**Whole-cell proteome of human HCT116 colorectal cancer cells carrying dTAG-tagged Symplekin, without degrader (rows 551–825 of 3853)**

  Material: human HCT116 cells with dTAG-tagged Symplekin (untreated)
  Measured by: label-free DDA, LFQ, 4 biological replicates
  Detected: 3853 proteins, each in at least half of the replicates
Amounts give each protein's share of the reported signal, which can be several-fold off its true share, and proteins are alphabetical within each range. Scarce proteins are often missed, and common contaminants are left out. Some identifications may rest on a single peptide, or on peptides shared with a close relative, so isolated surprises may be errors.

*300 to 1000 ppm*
AARS1 (Alanine--tRNA ligase, cytoplasmic) [P49588]; ACOT7 (Cytosolic acyl coenzyme A thioester hydrolase) [O00154]; AFG3L2 (Mitochondrial inner membrane m-AAA protease component AFG3L2) [Q9Y4W6]; ANP32B (Acidic leucine-rich nuclear phosphoprotein 32 family member B) [Q92688]; ARCN1 (Coatomer subunit delta) [P48444]; ARHGAP29 (Rho GTPase-activating protein 29) [Q52LW3]; ATIC (Bifunctional purine biosynthesis protein ATIC) [P31939]; ATP1A1 (Sodium/potassium-transporting ATPase subunit alpha-1) [P05023]; ATP1B3 (Sodium/potassium-transporting ATPase subunit beta-3) [P54709]; ATP2A2 (Sarcoplasmic/endoplasmic reticulum calcium ATPase 2) [P16615]; ATP5F1C (ATP synthase F(1) complex subunit gamma, mitochondrial) [P36542]; ATP5MK (ATP synthase F(0) complex subunit k, mitochondrial) [Q96IX5]; ATP5PO (ATP synthase peripheral stalk subunit OSCP, mitochondrial) [P48047]; BUB3 (Mitotic checkpoint protein BUB3) [O43684]; CAND1 (Cullin-associated NEDD8-dissociated protein 1) [Q86VP6]; CAPG (Macrophage-capping protein) [P40121]; CAVIN1 (Caveolae-associated protein 1) [Q6NZI2]; CDC5L (Cell division cycle 5-like protein) [Q99459]; COPB1 (Coatomer subunit beta) [P53618]; COX5B (Cytochrome c oxidase subunit 5B, mitochondrial) [P10606]; COX6C (Cytochrome c oxidase subunit 6C) [P09669]; COX7A2 (Cytochrome c oxidase subunit 7A2, mitochondrial) [P14406]; DDT/DDTL (D-dopachrome decarboxylase) [P30046]; DHX15 (ATP-dependent RNA helicase DHX15) [O43143].
DNAJB11 (DnaJ homolog subfamily B member 11) [Q9UBS4]; DUT (Deoxyuridine 5'-triphosphate nucleotidohydrolase, mitochondrial) [P33316]; EIF5B (Eukaryotic translation initiation factor 5B) [O60841]; ELAVL1 (ELAV-like protein 1) [Q15717]; EPRS1 (Bifunctional glutamate/proline--tRNA ligase) [P07814]; ESD (S-formylglutathione hydrolase) [P10768]; ETF1 (Eukaryotic peptide chain release factor subunit 1) [P62495]; ETFA (Electron transfer flavoprotein subunit alpha, mitochondrial) [P13804]; FAM3C (Protein FAM3C) [Q92520]; FARSA (Phenylalanine--tRNA ligase alpha subunit) [Q9Y285]; FUBP1 (Far upstream element-binding protein 1) [Q96AE4]; FXR1 (RNA-binding protein FXR1) [P51114]; G3BP2 (Ras GTPase-activating protein-binding protein 2) [Q9UN86]; GMPS (GMP synthase [glutamine-hydrolyzing]) [P49915]; GNAI2 (Guanine nucleotide-binding protein G(i) subunit alpha-2) [P04899]; GOT2 (Aspartate aminotransferase, mitochondrial) [P00505]; GRPEL1 (GrpE protein homolog 1, mitochondrial) [Q9HAV7]; H1-0 (Histone H1.0) [P07305]; H2AC14/H2AC12/H2AJ/… (Histone H2A type 1-J) [Q99878]; H3C15/H3-4/H3C1/… (Histone H3.2) [Q71DI3]; H4C1 (Histone H4) [P62805]; HARS1 (Histidine--tRNA ligase, cytoplasmic) [P12081]; HNRNPA0 (Heterogeneous nuclear ribonucleoprotein A0) [Q13151]; HNRNPL (Heterogeneous nuclear ribonucleoprotein L) [P14866].
HYOU1 (Hypoxia up-regulated protein 1) [Q9Y4L1]; IL18 (Interleukin-18) [Q14116]; ILF2 (Interleukin enhancer-binding factor 2) [Q12905]; ITGB6 (Integrin beta-6) [P18564]; LAMP1 (Lysosome-associated membrane glycoprotein 1) [P11279]; LGALS3 (Galectin-3) [P17931]; MANF (Mesencephalic astrocyte-derived neurotrophic factor) [P55145]; ME1 (NADP-dependent malic enzyme) [P48163]; MRPL19 (Large ribosomal subunit protein bL19m) [P49406]; MTHFD1 (C-1-tetrahydrofolate synthase, cytoplasmic) [P11586]; MTPN (Myotrophin) [P58546]; NARS1 (Asparagine--tRNA ligase, cytoplasmic) [O43776]; PDCD6IP (Programmed cell death 6-interacting protein) [Q8WUM4]; PFKM (ATP-dependent 6-phosphofructokinase, muscle type) [P08237]; PFN2 (Profilin-2) [P35080]; PPM1G (Protein phosphatase 1G) [O15355]; PRR5 (Proline-rich protein 5) [P85299]; PSMB2 (Proteasome subunit beta type-2) [P49721]; PSMB3 (Proteasome subunit beta type-3) [P49720]; PSMC3 (26S proteasome regulatory subunit 6A) [P17980]; PSMC4 (26S proteasome regulatory subunit 6B) [P43686]; PSMD1 (26S proteasome non-ATPase regulatory subunit 1) [Q99460]; PSMD3 (26S proteasome non-ATPase regulatory subunit 3) [O43242]; PSMD6 (26S proteasome non-ATPase regulatory subunit 6) [Q15008].
RAC1/RAC3 (Ras-related C3 botulinum toxin substrate 1) [P63000]; RANGAP1 (Ran GTPase-activating protein 1) [P46060]; RBBP7 (Histone-binding protein RBBP7) [Q16576]; RBM8A (RNA-binding protein 8A) [Q9Y5S9]; RCC2 (Protein RCC2) [Q9P258]; RPL37A (Large ribosomal subunit protein eL43) [P61513]; RRBP1 (Ribosome-binding protein 1) [Q9P2E9]; S100A16 (Protein S100-A16) [Q96FQ6]; SF3B2 (Splicing factor 3B subunit 2) [Q13435]; SFXN1 (Sideroflexin-1) [Q9H9B4]; SKP1 (S-phase kinase-associated protein 1) [P63208]; SORD (Sorbitol dehydrogenase) [Q00796]; SRRT (Serrate RNA effector molecule homolog) [Q9BXP5]; SSB (Lupus La protein) [P05455]; SSRP1 (FACT complex subunit SSRP1) [Q08945]; SUPT16H (FACT complex subunit SPT16) [Q9Y5B9]; SYNE1 (Nesprin-1) [Q8NF91]; TARS1 (Threonine--tRNA ligase 1, cytoplasmic) [P26639]; TFG (Protein TFG) [Q92734]; TLN1 (Talin-1) [Q9Y490]; TMPO (Lamina-associated polypeptide 2, isoform alpha) [P42166]; TNPO1 (Transportin-1) [Q92973]; TUBA4A (Tubulin alpha-4A chain) [P68366]; TUBB8 (Tubulin beta-8 chain) [Q3ZCM7].
TXNDC17 (Thioredoxin domain-containing protein 17) [Q9BRA2]; TXNRD1 (Thioredoxin reductase 1, cytoplasmic) [Q16881]; U2AF1 (Splicing factor U2AF 35 kDa subunit) [Q01081]; UBE2I (SUMO-conjugating enzyme UBC9) [P63279]; UBQLN1 (Ubiquilin-1) [Q9UMX0]; VCL (Vinculin) [P18206]; WFDC11 (Protein WFDC11) [Q8NEX6]; XPO1 (Exportin-1) [O14980]; YARS1 (Tyrosine--tRNA ligase, cytoplasmic) [P54577]; ZNF207 (BUB3-interacting and GLEBS motif-containing protein ZNF207) [O43670].

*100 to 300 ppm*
ABCF2 (ATP-binding cassette sub-family F member 2) [Q9UG63]; ABRACL (Costars family protein ABRACL) [Q9P1F3]; ACAT1 (Acetyl-CoA acetyltransferase, mitochondrial) [P24752]; ACTN1 (Alpha-actinin-1) [P12814]; ACTR2 (Actin-related protein 2) [P61160]; ADSL (Adenylosuccinate lyase) [P30566]; AK1 (Adenylate kinase isoenzyme 1) [P00568]; ANXA7 (Annexin A7) [P20073]; APEH (Acylamino-acid-releasing enzyme) [P13798]; ARPC4 (Actin-related protein 2/3 complex subunit 4) [P59998].
ATAD3A (ATPase family AAA domain-containing protein 3A) [Q9NVI7]; BAG2 (BAG family molecular chaperone regulator 2) [O95816]; BAIAP2 (BAR/IMD domain-containing adapter protein 2) [Q9UQB8]; BOLA2 (BolA-like protein 2) [Q9H3K6]; BTF3 (Transcription factor BTF3) [P20290]; BZW2 (eIF5-mimic protein 1) [Q9Y6E2]; CACNG6 (Voltage-dependent calcium channel gamma-6 subunit) [Q9BXT2]; CAD (Multifunctional protein CAD) [P27708]; CAPN1 (Calpain-1 catalytic subunit) [P07384]; CAPN2 (Calpain-2 catalytic subunit) [P17655].
CERS2 (Ceramide synthase 2) [Q96G23]; CHCHD3 (MICOS complex subunit MIC19) [Q9NX63]; CHD4 (Chromodomain-helicase-DNA-binding protein 4) [Q14839]; CKAP4 (Cytoskeleton-associated protein 4) [Q07065]; CNDP2 (Cytosolic non-specific dipeptidase) [Q96KP4]; CNN2 (Calponin-2) [Q99439]; CNN3 (Calponin-3) [Q15417]; COPA (Coatomer subunit alpha) [P53621]; COPB2 (Coatomer subunit beta') [P35606]; COPS2 (COP9 signalosome complex subunit 2) [P61201].
CTBP2 (C-terminal-binding protein 2) [P56545]; CTNNA1 (Catenin alpha-1) [P35221]; CTNNA2 (Catenin alpha-2) [P26232]; CTNNB1 (Catenin beta-1) [P35222]; CTSD (Cathepsin D) [P07339]; CYC1 (Cytochrome c1, heme protein, mitochondrial) [P08574]; DDX1 (ATP-dependent RNA helicase DDX1) [Q92499]; DDX21 (Nucleolar RNA helicase 2) [Q9NR30]; DDX42 (ATP-dependent RNA helicase DDX42) [Q86XP3]; DDX46 (Probable ATP-dependent RNA helicase DDX46) [Q7L014].
DDX6 (Probable ATP-dependent RNA helicase DDX6) [P26196]; DIABLO (Diablo IAP-binding mitochondrial protein) [Q9NR28]; DNAJA2 (DnaJ homolog subfamily A member 2) [O60884]; DPYSL2 (Dihydropyrimidinase-related protein 2) [Q16555]; DSTN (Destrin) [P60981]; DYNC1H1 (Cytoplasmic dynein 1 heavy chain 1) [Q14204]; EBF2 (Transcription factor COE2) [Q9HAK2]; EIF1AX/EIF1AY (Eukaryotic translation initiation factor 1A, X-chromosomal) [P47813]; EIF2S2 (Eukaryotic translation initiation factor 2 subunit 2) [P20042]; EMC3 (ER membrane protein complex subunit 3) [Q9P0I2].
EMD (Emerin) [P50402]; ERLIN2 (Erlin-2) [O94905]; ETFB (Electron transfer flavoprotein subunit beta) [P38117]; EWSR1 (RNA-binding protein EWS) [Q01844]; FARSB (Phenylalanine--tRNA ligase beta subunit) [Q9NSD9]; FDPS (Farnesyl pyrophosphate synthase) [P14324]; FH (Fumarate hydratase, mitochondrial) [P07954]; FILIP1L (Filamin A-interacting protein 1-like) [Q4L180]; FKBP2 (Peptidyl-prolyl cis-trans isomerase FKBP2) [P26885]; GART (Trifunctional purine biosynthetic protein adenosine-3) [P22102].
GCLM (Glutamate--cysteine ligase regulatory subunit) [P48507]; GFPT1 (Glutamine--fructose-6-phosphate aminotransferase [isomerizing] 1) [Q06210]; GLOD4 (Glyoxalase domain-containing protein 4) [Q9HC38]; GLUD1/GLUD2 (Glutamate dehydrogenase 1, mitochondrial) [P00367]; GMPPB (Mannose-1-phosphate guanylyltransferase catalytic subunit beta) [Q9Y5P6]; GNG5/GNG5B (Guanine nucleotide-binding protein G(I)/G(S)/G(O) subunit gamma-5) [P63218]; GOT1 (Aspartate aminotransferase, cytoplasmic) [P17174]; GRHPR (Glyoxylate reductase/hydroxypyruvate reductase) [Q9UBQ7]; GSPT1 (Eukaryotic peptide chain release factor GTP-binding subunit ERF3A) [P15170]; HADHA (Trifunctional enzyme subunit alpha, mitochondrial) [P40939].
HADHB (Trifunctional enzyme subunit beta, mitochondrial) [P55084]; HDGF (Hepatoma-derived growth factor) [P51858]; HLA-A (HLA class I histocompatibility antigen, A alpha chain) [P04439]; HNRNPDL (Heterogeneous nuclear ribonucleoprotein D-like) [O14979]; IARS1 (Isoleucine--tRNA ligase, cytoplasmic) [P41252]; IDH3A (Isocitrate dehydrogenase [NAD] subunit alpha, mitochondrial) [P50213]; IPO7 (Importin-7) [O95373]; ISG15 (Ubiquitin-like protein ISG15) [P05161]; ISYNA1 (Inositol-3-phosphate synthase 1) [Q9NPH2]; ITGA3 (Integrin alpha-3) [P26006].
ITGA6 (Integrin alpha-6) [P23229]; KDELR2 (ER lumen protein-retaining receptor 2) [P33947]; KIF5B (Kinesin-1 heavy chain) [P33176]; LMAN2 (Vesicular integral-membrane protein VIP36) [Q12907]; LTA4H (Leukotriene A-4 hydrolase) [P09960]; LUC7L2 (Putative RNA-binding protein Luc7-like 2) [Q9Y383]; LYAR (Cell growth-regulating nucleolar protein) [Q9NX58]; MAD2L1 (Mitotic spindle assembly checkpoint protein MAD2A) [Q13257]; MAGEB2 (Melanoma-associated antigen B2) [O15479]; MAGOHB (Protein mago nashi homolog 2) [Q96A72].
METAP2 (Methionine aminopeptidase 2) [P50579]; NAA10 (N-alpha-acetyltransferase 10) [P41227]; NAA15 (N-alpha-acetyltransferase 15, NatA auxiliary subunit) [Q9BXJ9]; NAA50 (N-alpha-acetyltransferase 50) [Q9GZZ1]; NAMPT (Nicotinamide phosphoribosyltransferase) [P43490]; NDUFA4 (Cytochrome c oxidase subunit NDUFA4) [O00483]; NDUFAB1 (Acyl carrier protein, mitochondrial) [O14561]; NELFA (Negative elongation factor A) [Q9H3P2]; NMT1 (Glycylpeptide N-tetradecanoyltransferase 1) [P30419]; NOB1 (RNA-binding protein NOB1) [Q9ULX3].
NOP53 (Ribosome biogenesis protein NOP53) [Q9NZM5]; NUDT21 (Cleavage and polyadenylation specificity factor subunit 5) [O43809]; NUDT5 (ADP-sugar pyrophosphatase) [Q9UKK9]; NUP54 (Nucleoporin p54) [Q7Z3B4]; PDCD5 (Programmed cell death protein 5) [O14737]; PFDN2 (Prefoldin subunit 2) [Q9UHV9]; PGAM5 (Serine/threonine-protein phosphatase PGAM5, mitochondrial) [Q96HS1]; PNP (Purine nucleoside phosphorylase) [P00491]; PPID (Peptidyl-prolyl cis-trans isomerase D) [Q08752]; PRMT5 (Protein arginine N-methyltransferase 5) [O14744].
PRPS1 (Ribose-phosphate pyrophosphokinase 1) [P60891]; PSAT1 (Phosphoserine aminotransferase) [Q9Y617]; PSMD4 (26S proteasome non-ATPase regulatory subunit 4) [Q5VWC4]; PSMD8 (26S proteasome non-ATPase regulatory subunit 8) [P48556]; PTK2 (Focal adhesion kinase 1) [Q05397]; PTMS (Parathymosin) [P20962]; RAB10 (Ras-related protein Rab-10) [P61026]; RAP1B/RAP1BL (Ras-related protein Rap-1b) [P61224]; RBM25 (RNA-binding protein 25) [P49756]; RBM3 (RNA-binding protein 3) [P98179].
RCN1 (Reticulocalbin-1) [Q15293]; RELA (Transcription factor p65) [Q04206]; RNH1 (Ribonuclease inhibitor) [P13489]; RPA3 (Replication protein A 14 kDa subunit) [P35244]; RPL32 (Large ribosomal subunit protein eL32) [P62910]; RRM2 (Ribonucleoside-diphosphate reductase subunit M2) [P31350]; SAE1 (SUMO-activating enzyme subunit 1) [Q9UBE0]; SARNP (SAP domain-containing ribonucleoprotein) [P82979]; SARS1 (Serine--tRNA ligase, cytoplasmic) [P49591]; SEC61A1 (Protein transport protein Sec61 subunit alpha isoform 1) [P61619].
SEPTIN2 (Septin-2) [Q15019]; SEPTIN7 (Septin-7) [Q16181]; SEPTIN9 (Septin-9) [Q9UHD8]; SF1 (Splicing factor 1) [Q15637]; SF3B1 (Splicing factor 3B subunit 1) [O75533]; SMAD2 (Mothers against decapentaplegic homolog 2) [Q15796]; SMAP (Small acidic protein) [O00193]; SMC1A (Structural maintenance of chromosomes protein 1A) [Q14683]; SNU13 (NHP2-like protein 1) [P55769]; SRP68 (Signal recognition particle subunit SRP68) [Q9UHB9].
SRRM1 (Serine/arginine repetitive matrix protein 1) [Q8IYB3]; SRRM2 (Serine/arginine repetitive matrix protein 2) [Q9UQ35]; SSR4 (Translocon-associated protein subunit delta) [P51571]; SUCLG2 (Succinate--CoA ligase [GDP-forming] subunit beta, mitochondrial) [Q96I99]; TARDBP (TAR DNA-binding protein 43) [Q13148]; TBCE (Tubulin-specific chaperone E) [Q15813]; TECR (Very-long-chain enoyl-CoA reductase) [Q9NZ01]; TIMM13 (Mitochondrial import inner membrane translocase subunit Tim13) [Q9Y5L4]; TMED2 (Transmembrane emp24 domain-containing protein 2) [Q15363]; TMX1 (Thioredoxin-related transmembrane protein 1) [Q9H3N1].
TOMM22 (Mitochondrial import receptor subunit TOM22 homolog) [Q9NS69]; TPD52 (Tumor protein D52) [P55327]; TPP2 (Tripeptidyl-peptidase 2) [P29144]; TRIM25 (E3 ubiquitin/ISG15 ligase TRIM25) [Q14258]; TTN (Titin) [Q8WZ42]; TUBB4A (Tubulin beta-4A chain) [P04350]; TWF2 (Twinfilin-2) [Q6IBS0]; TYMS (Thymidylate synthase) [P04818]; UBAP2L (Ubiquitin-associated protein 2-like) [Q14157]; UBE2K (Ubiquitin-conjugating enzyme E2 K) [P61086].
UBE2M (NEDD8-conjugating enzyme Ubc12) [P61081]; UBE2S (Ubiquitin-conjugating enzyme E2 S) [Q16763]; UGGT1 (UDP-glucose:glycoprotein glucosyltransferase 1) [Q9NYU2]; UQCR10 (Cytochrome b-c1 complex subunit 9) [Q9UDW1]; USP5 (Ubiquitin carboxyl-terminal hydrolase 5) [P45974]; VBP1 (Prefoldin subunit 3) [P61758]; VDAC3 (Non-selective voltage-gated ion channel VDAC3) [Q9Y277]; VPS35 (Vacuolar protein sorting-associated protein 35) [Q96QK1]; ZMPSTE24 (CAAX prenyl protease 1 homolog) [O75844].